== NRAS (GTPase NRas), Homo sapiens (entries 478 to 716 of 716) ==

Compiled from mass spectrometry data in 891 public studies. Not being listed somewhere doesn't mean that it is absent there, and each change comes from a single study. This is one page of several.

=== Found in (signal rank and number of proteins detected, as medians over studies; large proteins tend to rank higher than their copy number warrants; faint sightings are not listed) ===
SK-MEL-28 cells — no. 3900 of 7000 (2 studies, 1500 to 6300)
293T cells (Homo sapiens with Severe acute respiratory syndrome coronavirus 2) — no. 4100 of 7600 (1 study)
luminal progenitor cells — no. 3600 of 5800 (1 study)
heart left ventricle — no. 3900 of 6800 (2 studies, 2500 to 5200)
lentoid bodies — no. 4400 of 8700 (1 study)
HFF-1 cells (Homo sapiens with Human betaherpesvirus 5) — no. 3400 of 5100 (1 study)
Caco-2 cells (Homo sapiens with Severe acute respiratory syndrome coronavirus 2) — no. 4100 of 7400 (1 study)
MAST109 cells — no. 4400 of 8700 (1 study)
HFFF-TERT fibroblasts (Homo sapiens with human cytomegalovirus) — no. 3600 of 5800 (1 study)
Merkel cell carcinoma xenograft tumor (Homo sapiens with Mus musculus) — no. 4900 of 11000 (1 study)
gastric cancer cell lines — no. 4200 of 7500 (1 study)
iPSC-derived neuronal cells — no. 4200 of 7600 (1 study)
telencephalic organoids — no. 3700 of 5900 (1 study)
Huh7 cells (Homo sapiens with SARS coronavirus) — no. 3900 of 6500 (1 study)
Caco-2 cells — no. 4200 of 7400 (1 study)
bone marrow mesenchymal stem cells — no. 4200 of 7100 (1 study)
SK-N-BE(2) cells (Homo sapiens with Human alphaherpesvirus 3) — no. 3700 of 5600 (1 study)
iPSC-derived neural cells — no. 4600 of 8300 (1 study)
Huh7 cells (Homo sapiens with MERS coronavirus) — no. 4200 of 6900 (1 study)
giant cell tumor of bone cells — no. 4200 of 7000 (1 study)
HaCaT cells (Homo sapiens with Human alphaherpesvirus 1) — no. 3800 of 5800 (1 study)
osteoblasts — no. 4300 of 7100 (1 study)
fibroblasts (Homo sapiens with Human betaherpesvirus 5) — no. 4300 of 6900 (1 study)
cultured cancer cells — no. 4800 of 8300 (1 study)
osteosarcoma cells — no. 4400 of 7100 (1 study)
1BR3-hTERT cells — no. 4600 of 7400 (1 study)
pancreatic tumor — no. 4800 of 8200 (2 studies, 4600 to 5100)
synovial membrane — no. 4500 of 7000 (1 study)
THP-1 macrophages (Homo sapiens with Vaccinia virus) — no. 4600 of 7200 (1 study)
glioma stem cells — no. 5100 of 8500 (2 studies, 3400 to 6900)
cholangiocytes — no. 5100 of 7500 (1 study)
LS180 cells — no. 6900 of 11000 (1 study)

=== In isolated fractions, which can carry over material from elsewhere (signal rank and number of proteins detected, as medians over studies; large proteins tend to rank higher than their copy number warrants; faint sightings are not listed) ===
MT-2 cells, extracellular vesicles (Homo sapiens with human T-lymphotropic virus 1) — no. 61 of 570 (1 study)
iPSC-derived astrocytes, extracellular vesicles — no. 160 of 3600 (1 study)
umbilical vein endothelial cells, mitochondria (Homo sapiens with Acinetobacter baumannii) — no. 140 of 2600 (1 study)
iPSC-derived astrocytes, extracellular vesicles (Homo sapiens with JC polyomavirus) — no. 200 of 3600 (1 study)
glioma cells, extracellular vesicles — no. 100 of 980 (1 study)
SHEP21N cells, membranes — no. 200 of 3200 (1 study)
AGS cells, extracellular vesicles (Homo sapiens with Helicobacter pylori) — no. 140 of 1600 (1 study)
U2OS cells, mitochondria-enriched membranes — no. 230 of 3900 (1 study)
AGS cells, extracellular vesicles — no. 140 of 1400 (1 study)
Jurkat cells, SMA-resistant membranes — no. 160 of 1500 (1 study)
U2OS cells, mitochondrial membranes — no. 260 of 3600 (1 study)
brain white matter, myelin — no. 300 of 4600 (1 study)
A3.01 cells, extracellular vesicles — no. 120 of 770 (1 study)
MDA-MB-231 cells, membranes — no. 300 of 4300 (1 study)
MOLM-14 cells, extracellular vesicles — no. 260 of 2800 (1 study)
SK-OV-3 cells, extracellular vesicles — no. 170 of 1200 (1 study)
trophectoderm stem cells, extracellular vesicles — no. 240 of 2300 (1 study)
urine, extracellular vesicles — no. 230 of 1700 (4 studies, 220 to 800)
HUVEC, extracellular vesicles (Homo sapiens with Zika virus) — no. 150 of 660 (1 study)
amniotic fluid, extracellular vesicles — no. 380 of 4100 (2 studies, 290 to 460)
THP-1 macrophages, lipid droplets — no. 240 of 1600 (1 study)
MDA-MB-231 cells, extracellular vesicles — no. 220 of 1300 (4 studies, 93 to 540)
brain, sarkosyl-insoluble fraction — no. 310 of 2500 (1 study)
Expi293F cells, extracellular vesicles — no. 340 of 2900 (1 study)
C91/PL cells, virions (Homo sapiens with Human T-lymphotropic virus 1) — no. 290 of 2100 (1 study)
Jurkat cells, extracellular vesicles — no. 390 of 3600 (1 study)
K562 cells, mitochondria insoluble fraction — no. 340 of 2700 (1 study)
cardiac progenitor cells, extracellular vesicles — no. 210 of 960 (2 studies, 180 to 240)
engineered vascular tissue, ECM-enriched extract (guanidine) — no. 600 of 7800 (1 study)
MCF7 cells, membrane and organelle fraction — no. 290 of 1800 (1 study)
glioblastoma cells, mitochondria-associated membranes — no. 590 of 7500 (1 study)
RL95-2 cells, extracellular vesicles — no. 260 of 1400 (1 study)
umbilical vein endothelial cells, mitochondria — no. 370 of 2900 (1 study)
NB-EBC1 cells, plasma membrane — no. 510 of 5000 (1 study)
regulatory T cells, extracellular vesicles — no. 220 of 840 (1 study)
aortic valve, extracellular vesicles — no. 240 of 900 (1 study)
KG-1a cells, SMA-resistant membranes — no. 410 of 2700 (1 study)
HEK293T cells, REEP5-positive ER membrane vesicles — no. 490 of 3700 (1 study)
NLF cells, plasma membrane — no. 540 of 4300 (1 study)
MCF7 cells, extracellular vesicles — no. 310 of 1500 (4 studies, 46 to 530)
white matter, extracellular vesicles — no. 500 of 3500 (1 study)
engineered vascular tissue, soluble extract — no. 820 of 8100 (1 study)
Kelly cells, plasma membrane — no. 560 of 3400 (1 study)
HEK293 cells, mitochondria — no. 820 of 7000 (2 studies, 690 to 940)
Ewing sarcoma xenograft tumors, plasma membrane (Homo sapiens with Mus musculus) — no. 420 of 1800 (1 study)
NCCIT cells, membranes — no. 570 of 3400 (1 study)
apoptotic bodies, extracellular vesicles — no. 480 of 2200 (1 study)
LAPC-4 cells, extracellular vesicles — no. 760 of 5600 (1 study)
DOK cells, migrasomes — no. 490 of 2300 (1 study)
fibroblasts, mitochondria-enriched membranes — no. 580 of 3100 (1 study)
HEK293T cells, extracellular vesicles — no. 600 of 3100 (2 studies, 300 to 890)
nasal epithelial cells, mucus — no. 670 of 4000 (1 study)
THP-1 cells, culture medium — no. 490 of 2000 (1 study)
virions (Zaire ebolavirus with Homo sapiens) — no. 640 of 3300 (1 study)
fibroblasts, organelles — no. 940 of 6700 (1 study)
SK-N-BE(2)-C cells, plasma membrane — no. 800 of 4900 (1 study)
SH-SY5Y cells, mitochondria — no. 640 of 3000 (1 study)
HEK293F cells, microsomes — no. 700 of 3500 (1 study)
bronchial epithelial cells, mucus — no. 740 of 4000 (1 study)
fibroblasts, organelles (Homo sapiens with Murine respirovirus) — no. 980 of 6700 (1 study)
NBL-S cells, plasma membrane — no. 880 of 4800 (1 study)
HEK293T cells, lysosomes — no. 670 of 2700 (1 study)
induced pluripotent stem cells, mitochondria-enriched membranes — no. 750 of 3300 (1 study)
MRC-5 cells, membranes — no. 700 of 2800 (1 study)
lung adenocarcinoma cell lines, membranes — no. 620 of 2200 (1 study)
HEK293T cells, mitochondria — no. 750 of 2900 (1 study)
rhabdomyosarcoma cells, membranes — no. 940 of 4500 (1 study)
IMR-5 cells, plasma membrane — no. 950 of 4500 (1 study)
vascular smooth muscle cells, extracellular vesicles — no. 910 of 3900 (1 study)
HEK293T cells, microsomes — no. 1200 of 6400 (1 study)
PANC-1 cells, extracellular vesicles — no. 760 of 2500 (1 study)
NGP cells, plasma membrane — no. 1100 of 5500 (1 study)
iPSC-derived cortical neurons, insoluble fraction — no. 870 of 3200 (1 study)
BEAS-2B cells, cytoplasm — no. 960 of 3800 (1 study)
SK-N-AS cells, plasma membrane — no. 1100 of 4400 (1 study)
HCT116 cells, nucleus — no. 1100 of 4700 (1 study)
SH-SY5Y cells, plasma membrane — no. 1400 of 4600 (1 study)

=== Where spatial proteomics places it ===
plasma membrane — U2OS cells, Flp-In 293 cells, MRC-5 cells, HEK293 cells, SGBS adipocytes, SGBS preadipocytes, THP-1 cells, iNeurons, CFBE41o- cells, A549 cells
cytoplasm (UniProt gives cell membrane and Golgi) — MRC-5 cells, fibroblasts

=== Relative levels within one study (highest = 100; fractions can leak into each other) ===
MCF7 cells 100, LCC2 cells 67, BT-549 cells 59, HCC1937 cells 47, down to HCC1569 cells 23
MCF7 cells 100, BT-20 cells 77, HCC38 cells 69, MDA-MB-157 cells 52, down to HCC1419 cells 25
HCC1937 cells 100, BT-549 cells 99, MDA-MB-468 cells 69, HCC1599 cells 61, down to SUM185PE cells 27
hepatic stellate cells 100, Kupffer cells 82, liver sinusoidal endothelial cells 81, hepatocytes 10
MCF7 cells 100, HCC1937 cells 30, BT-20 cells 27, T47D cells 27, down to MDA-MB-415 cells 7
RPMI-7951 cells 100, SK-MEL-1 cells 63, G-361 cells 58, SH-4 cells 56, down to SK-MEL-3 cells 46
KYSE-270 cells 100, COR-L24 cells 29, SU.86.86 cells 26, TT cells 21
fractions of trophectoderm stem cells: extracellular vesicles 100, whole 5, nanovesicles 4
Jurkat cells 100, SK-N-AS cells 95, HEK293T cells 58, CAL-33 cells 44
U2OS cells 100, RPE1 cells 59, HCT116 cells 58, HEK293T cells 49
SNU-387 cells 100, HLE cells 73, HLF cells 62, PH5CH hepatocytes 53, down to HuH-1 cells 31
SW1990 cells 100, HPAC cells 12, AsPC-1 cells 5, PANC-1 cells 2, down to MIA PaCa-2 cells 1
MCF7 cells 100, U2OS cells 53, HepG2 cells 50, GAMG cells 36, down to RKO cells 11
SNU-387 cells 100, HLE cells 74, HLF cells 63, PH5CH-LTm cells 61, down to HuH-1 cells 31
GIN31 cells 100, astrocytes 74, GIN8 cells 60, GIN28 cells 47
fractions of HEK293T cells: REEP5-positive ER membrane vesicles 100, microsomes 41, whole 16
fractions of HEK293T cells: SEC61b-positive ER membrane vesicles 100, microsomes 62, whole 37

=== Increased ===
vemurafenib (24 h) vs untreated — human A375 melanoma cells — 1.9× (n=3)
48 h after BCR stimulation vs before stimulation — primary chronic lymphocytic leukemia B cells from peripheral blood of patients, cultured ex vivo — 1.6× (n=6)
120 days of differentiation vs undifferentiated stem cells — human neocortex-derived neuroepithelial stem cell cultures — 1.6× (n=2)
embryoid bodies vs iPSCs — embryoid bodies differentiated from human hi12 iPSCs vs human hi12 induced pluripotent stem cells — 1.4× (n=3)
chloroquine vs untreated, both DDI2 knockout — human Hap1 cells — 1.3× (n=2)
gefitinib-resistant HCC827/GR vs parental HCC827 — human HCC827 lung adenocarcinoma cells — 1.6× (n=3)
MRPS27 knockout vs wild type — human HEK293 cells — 1.8× (n=4)
chronic heat stress 39 °C for 4 days vs 37 °C, Hsp90α knockout — human HEK293T cells — 1.5× (n=3)
MG132 vs DMSO in complete medium — human HEK293T cells — 2.2× (n=4)
MLN4924 vs DMSO in complete medium — human HEK293T cells — 1.7× (n=4)
MG132 vs DMSO in cysteine-free medium — human HEK293T cells — 2.8× (n=4)
MLN4924 vs DMSO in cysteine-free medium — human HEK293T cells — 1.9× (n=4)
day 12 of hepatogenic differentiation vs day 0 undifferentiated — human induced pluripotent stem cells undergoing hepatogenic differentiation — 1.8× (n=4)
day 12 of HC3X differentiation vs day 0 undifferentiated — human induced pluripotent stem cells undergoing hepatogenic differentiation — 1.9× (n=4)
day 20 of HC3X differentiation vs day 0 undifferentiated — human induced pluripotent stem cells undergoing hepatogenic differentiation — 1.8× (n=4)
miR-940 overexpression vs control pre-miR transfection — human HT-1080 fibrosarcoma cells — 2.1× (n=4)
induced hepatocytes vs iPSCs, both control — induced hepatocytes differentiated from human iPSCs in culture vs human induced pluripotent stem cells — 1.7× (n=5)
Ngn2-induced neurons (18 days) vs hiPSCs — human hiPSC-derived Ngn2-induced neurons vs human hiPSCs — 2.9× (n=2)
day 8 vs day 0 of neuronal differentiation — H9 human embryonic stem cells differentiating into induced neurons by NGN2 induction — 1.9× (n=2)
day 10 vs day 0 of neuronal differentiation — H9 human embryonic stem cells differentiating into induced neurons by NGN2 induction — 2.9× (n=2)
day 12 vs day 0 of neuronal differentiation — H9 human embryonic stem cells differentiating into induced neurons by NGN2 induction — 2.2× (n=2)
ATG12 knockout vs wild type — day-12 induced neurons derived from human H9 embryonic stem cells — 1.5× (n=3)
9 days of differentiation vs undifferentiated iPSCs — human iPSC-derived NGN2-induced glial-free excitatory neurons (igNeurons) differentiated from iPSCs — 2× (n=3)
day 40 neurons vs undifferentiated iPSCs — human iPSC-derived NGN2-induced glial-free excitatory neurons (igNeurons) differentiated from iPSCs — 1.6× (n=3)
day 7 of neuronal induction vs undifferentiated iPSCs — human iPSC-derived cells carrying doxycycline-inducible NGN2, cultured feeder-free — 1.9× (n=3)
day 14 of neuronal induction vs undifferentiated iPSCs — human iPSC-derived cells carrying doxycycline-inducible NGN2, cultured feeder-free — 2.4× (n=3)
day 3 of neuronal differentiation vs undifferentiated iPSCs — human KOLF2.1J iPSCs differentiated into neurons in culture — 1.5× (n=5)
day 7 of neuronal differentiation vs undifferentiated iPSCs — human KOLF2.1J iPSCs differentiated into neurons in culture — 2.5× (n=5)
day 10 of neuronal differentiation vs undifferentiated iPSCs — human KOLF2.1J iPSCs differentiated into neurons in culture — 2.3× (n=5)
day 14 of neuronal differentiation vs undifferentiated iPSCs — human KOLF2.1J iPSCs differentiated into neurons in culture — 3.1× (n=5); this study has 2 more such comparisons
day 5 vs day 0 of doxycycline-induced NGN3 differentiation — human NGN3-inducible iPSC-derived neurons (NGN3m line) differentiated in culture — 3× (n=3)
day 5 vs day 3 of doxycycline-induced NGN3 differentiation — human NGN3-inducible iPSC-derived neurons (NGN3m line) differentiated in culture — 2.6× (n=3)
day 7 of differentiation vs day 0 iPSCs — human Ff-I01 iPSCs differentiated into hepatocyte-like cells in 2D culture — 1.7× (n=3)
day 9 of differentiation vs day 0 iPSCs — human Ff-I01 iPSCs differentiated into hepatocyte-like cells in 2D culture — 1.9× (n=3)
day 11 of differentiation vs day 0 iPSCs — human Ff-I01 iPSCs differentiated into hepatocyte-like cells in 2D culture — 2.2× (n=3)
day 13 of differentiation vs day 0 iPSCs — human Ff-I01 iPSCs differentiated into hepatocyte-like cells in 2D culture — 2.9× (n=3); this study has 2 more such comparisons
chronic BRAF-inhibitor resistant vs parental, both DMSO-treated — human K029A melanoma cells — 1.4× (n=3)
day 15 of differentiation vs day 0, wild type — human LUHMES cells differentiated towards neurons in culture — 3.9× (n=3)
M1 macrophages vs monocytes — monocyte-derived myeloid cells from healthy human blood donors vs monocytes from healthy human blood donors — 2.1× (n=3)
long-term estrogen-deprived (LTED) vs parental, both serum-starved and unstimulated — human MCF7 breast cancer cells — 2.4× (n=3)
long-term estrogen-deprived (LTED) cells in their own estrogen-free medium vs parental cells in normal medium — human MCF7 breast cancer cells — 2.4× (n=3)
long-term estrogen deprivation vs parental regular medium — human MCF7 breast cancer cells — 2.2× (n=3)
palbociclib (7 days) vs DMSO — serum-free culture medium of human MDA-MB-231 breast cancer cells — 1.8× (n=3)
formalin-fixed paraffin-embedded vs fresh frozen preservation — WHO grade I meningioma tumour tissue from patients — 2.3× (n=8)
day 21 neural stem cells vs day 0 iPSCs — 3D neural stem cell spheroids derived from human SBAD2 iPSCs by neural induction vs human SBAD2 induced pluripotent stem cells — 1.6× (n=5)
BCL2 inhibitor (72 h) vs DMSO — human high-grade serous ovarian cancer cells — 1.8× (n=3)
long-term zinc treatment vs untreated — human PC-3 prostate cancer cells — 1.6× (n=3)
day 8 vs day 0 of neuronal induction, 2D culture — human ReNcell neural stem cells differentiated into neurons — 1.5× (n=2)
day 18 vs day 0 of neuronal induction, 2D culture — human ReNcell neural stem cells differentiated into neurons — 1.3× (n=2)
day 8 vs day 0 of neuronal induction, 3D culture — human ReNcell neural stem cells differentiated into neurons — 1.4× (n=2)
day 18 vs day 0 of neuronal induction, 3D culture — human ReNcell neural stem cells differentiated into neurons — 1.4× (n=2)
retinoic acid in 10% FBS for 6 days vs undifferentiated — human SH-SY5Y neuroblastoma cells — 3.3× (n=3)
retinoic acid then retinoic acid plus TPA in 10% FBS for 6 days vs undifferentiated — human SH-SY5Y neuroblastoma cells — 2× (n=3)
retinoic acid then retinoic acid plus TPA in 3% FBS for 6 days vs undifferentiated — human SH-SY5Y neuroblastoma cells — 1.9× (n=3)
TNF plus cycloheximide (4 h) vs before treatment — culture supernatant of human THP-1 cells — 2.7× (n=4)
TNF plus cycloheximide (24 h) vs before treatment — culture supernatant of human THP-1 cells — 1.7× (n=4)
U266 EVs vs MM.1s EVs — extracellular vesicles from human U266 multiple myeloma cells vs extracellular vesicles from human MM.1s multiple myeloma cells — 2.8× (n=3)
DON vs untreated — human U937 promonocytic cells — 1.3× (n=3)

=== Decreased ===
22Rv1 prostate cancer cells vs benign RWPE-1 cells, both in MEM — human 22Rv1 prostate cancer cells vs human RWPE-1 benign prostate epithelial cells — 1.9× (n=3)
ulcerative colitis affected area vs control — ascending colon biopsies from pediatric patients — 2.4× (n=30)
EBV infection (4 days) vs uninfected — primary B cells isolated from human peripheral blood and cultured — 2.1× (n=3)
EBV infection (7 days) vs uninfected — primary B cells isolated from human peripheral blood and cultured — 2× (n=3)
EBV infection (14 days) vs uninfected — primary B cells isolated from human peripheral blood and cultured — 1.6× (n=3)
rosiglitazone vs solvent control — adipocytes differentiated in culture from stromal vascular fraction cells of human subcutaneous adipose tissue — 1.6× (n=7)
MERS-CoV infection (24 h) vs mock — human Huh7 hepatoma cells — 1.3× (n=3)
JC polyomavirus infection (day 28) vs mock infection — small extracellular vesicles from the supernatant of human iPSC-derived astrocytes — 1.6× (n=4)
ATP6V1E1 knockdown vs non-targeting control — lysosomes isolated by Lyso-IP from human K562 CRISPRi cells (total lysosomal extract) — 1.5× (n=3)
differentiation day 2 (48 h) vs proliferating myoblasts (day -1) — immortalized human KM155C25 skeletal muscle satellite cells — 1.3× (n=3)
differentiation day 3 (72 h) vs proliferating myoblasts (day -1) — immortalized human KM155C25 skeletal muscle satellite cells — 1.6× (n=3)
differentiation day 4 (96 h) vs proliferating myoblasts (day -1) — immortalized human KM155C25 skeletal muscle satellite cells — 1.8× (n=3)
LNCaP prostate cancer cells vs benign RWPE-1 cells, both in MEM — human LNCaP prostate cancer cells vs human RWPE-1 benign prostate epithelial cells — 1.7× (n=3)
Plasmax vs DMEM culture medium — human MDA-MB-231BR breast cancer cells — quantified only in DMEM (n=3)
PC3 prostate cancer cells vs benign RWPE-1 cells, both in MEM — human PC3 prostate cancer cells vs human RWPE-1 benign prostate epithelial cells — 1.8× (n=3)
palbociclib 6 days vs 2 days — human RPE1 cells arrested in G1 with palbociclib — 1.4× (n=3)
palbociclib alone (enlarged) vs palbociclib plus Torin1 for 6 days — human RPE1 cells arrested in G1 with palbociclib — 1.8× (n=3)
enlarged cells vs contact-inhibited cells, both in palbociclib for 6 days — human RPE1 cells arrested in G1 with palbociclib — 1.4× (n=3)
temozolomide for 6 days vs untreated — human U251 glioblastoma cells under continuous temozolomide treatment — 3× (n=5)
temozolomide for 10 days vs untreated — human U251 glioblastoma cells under continuous temozolomide treatment — 2.1× (n=5)
TBXT-inhibiting DARPin D4 vs control DARPin E3_5, both with non-targeting sgRNA — human UM-Chor1 chordoma cells expressing Cas9 — 1.8× (n=3)

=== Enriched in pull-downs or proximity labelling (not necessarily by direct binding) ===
with hydroxylamine vs without hydroxylamine — acyl-biotin exchange pull-downs from human HEK293T cells — quantified only in with hydroxylamine (n=2)
alk-16 labelling vs DMSO, both hydroxylamine eluted — click chemistry streptavidin pull-downs (hydroxylamine eluted) from human HEK293T cells — quantified only in alk-16 (n=3)
AIFM1-HA pull-down vs mock — anti-HA pull-downs from human HEK293T AIFM1 knockout cells — 2.6× (n=4)
SAD P protein wild-type pull-down vs negative control pull-down — pull-downs from human HEK293T cells — 3.8× (n=3)
SAD P protein S179P mutant pull-down vs negative control pull-down — pull-downs from human HEK293T cells — 5× (n=3)
PRICKLE3 miniTurboID vs miniTurboID alone — streptavidin pull-downs of biotinylated proteins from human HEK293 T-REx cells expressing miniTurboID-V5 — 4.4× (n=5)
farnesyl-azide labeled pull-down vs unlabeled control — farnesyl-azide pull-downs from human NCI-H1975 lung cancer cells — 2.3× (n=3)
Cav-1 pull-down vs IgG isotype control pull-down — anti-Cav-1 pull-downs from human XG-21 myeloma cells vs anti-IgG isotype control pull-downs from human XG-21 myeloma cells — quantified only in Cav-1 IP (n=5)

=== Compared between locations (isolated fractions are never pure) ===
primary adipocytes vs stromal vascular fraction — Homo sapiens — 1.5× lower (n=7)
P1 subpopulation vs unfractionated bulk sEVs — Homo sapiens cardiac progenitor cells extracellular vesicles — 2.7× higher (n=4)
P1 vs P2 subpopulation — small extracellular vesicles from human cardiac progenitor cell cultures, SEC-separated — 2.5× higher (n=4)
P3 vs P2 subpopulation — small extracellular vesicles from human cardiac progenitor cell cultures, SEC-separated — 1.6× lower (n=4)
cultured fibroblasts vs cultured keratinocytes — Homo sapiens — 5.4× higher (n=5)
exomeres vs extracellular vesicle pellet, 2D culture — conditioned medium of human DiFi colorectal cancer cells — quantified only in EV pellet 2D (n=3)
supermeres vs extracellular vesicle pellet, 2D culture — conditioned medium of human DiFi colorectal cancer cells — quantified only in EV pellet 2D (n=3)
non-vesicular fraction vs small EVs — conditioned medium of human DiFi colorectal cancer cells grown in a 3D hollow-fiber bioreactor — quantified only in Small EVs (n=4)
plasma membrane vs crude membrane in HBMEC/ciB cells — Homo sapiens HBMEC/ciB cells — 1.7× higher (n=3)
nuclear fraction vs cytoplasmic fraction — Homo sapiens HEK293F cells — 6× lower (n=4)
microsomes vs cell lysate — human HEK293T cells expressing cleavable epitope-tagged REEP5 — 2.5× higher (n=3)
microsomes vs cell lysate — human HEK293T cells expressing cleavable epitope-tagged SEC61b — 1.7× higher (n=3)
hepatic stellate cells vs hepatocytes — Homo sapiens — 7.4× higher (n=3)
neurites vs somata, wild-type ZNF804A — Homo sapiens iPSC-derived cortical neurons — 1.7× higher (n=5)
30,000 g pellet vs 10,000 g pellet — extracellular vesicles from conditioned medium of human Jurkat cells — 2.1× higher (n=3)
100,000 g pellet vs 10,000 g pellet — extracellular vesicles from conditioned medium of human Jurkat cells — 2.8× higher (n=3)
liver sinusoidal endothelial cells vs hepatocytes — Homo sapiens — 5.6× higher (n=3)
MCF-7 vs HEK293 cells — Homo sapiens — 2.6× higher (n=3)
hSYN1::dTomato+ neurons vs SOX2::EGFP+ progenitors at day 90 — Homo sapiens — 2.1× lower (n=3)
hSYN1::dTomato+ neurons vs SOX2::EGFP+ progenitors at day 120 — Homo sapiens — 1.5× lower (n=3)
SCC-25 cells vs HSC-6 cells — Homo sapiens — 2× higher (n=3)
small extracellular vesicles vs cell lysate — human SW620 colorectal cancer cells — 8.4× higher (n=3)
large extracellular vesicles vs cell lysate — human SW620 colorectal cancer cells — 5.7× higher (n=3)
extracellular vesicles vs whole cell lysate — Homo sapiens trophectoderm stem cells — 22× higher (n=6)